== CTP-dependent diacylglycerol kinase 1 (DGK1), Saccharomyces cerevisiae ==

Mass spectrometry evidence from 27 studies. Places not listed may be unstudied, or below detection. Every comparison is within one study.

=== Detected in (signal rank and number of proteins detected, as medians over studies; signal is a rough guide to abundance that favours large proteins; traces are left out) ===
cultured cells | #2200 of 3800 (23 studies, middle half 2000 to 2400)

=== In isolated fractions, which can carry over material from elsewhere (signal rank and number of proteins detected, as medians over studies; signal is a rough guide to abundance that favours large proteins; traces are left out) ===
cultured cells, 6,000 g pellet | #630 of 4000 (1 study)
cultured cells, 3,000 g pellet | #830 of 3900 (1 study)
cultured cells, mitochondria | #720 of 2800 (1 study)
cultured cells, 1,000 g pellet | #870 of 3900 (1 study)
cultured cells, 12,000 g pellet | #910 of 3600 (1 study)

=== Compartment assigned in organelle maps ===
endoplasmic reticulum | yeast cells

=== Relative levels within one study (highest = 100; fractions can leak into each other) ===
fractions of cultured cells: 100 kDa filter retentate 100, 30 kDa filter retentate 18
fractions of cultured cells: 6,000 g pellet 100, 3,000 g pellet 77, 1,000 g pellet 63, 12,000 g pellet 44, down to 24,000 g pellet 13

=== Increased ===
whole-cell homogenate of Saccharomyces cerevisiae (strain SSY122) cells grown in SCD medium; 2 ug/ml tunicamycin (3 h) vs untreated: 1.5-fold (n=3)

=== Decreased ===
clarified lysate of Saccharomyces cerevisiae BY4742 cells from log-phase culture; desiccated and rehydrated soluble fraction vs total lysate: 6.1-fold (n=3)

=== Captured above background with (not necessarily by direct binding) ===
anti-ALFA pull-downs from Saccharomyces cerevisiae cells; ALFA-tagged Lcb1 pull-down vs untagged control pull-down: 5.8-fold (n=3)

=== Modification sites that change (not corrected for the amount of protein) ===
S45 phosphorylation (Q12382): Saccharomyces cerevisiae BY4741 cells; starvation vs exponential growth: 3-fold lower (n=2)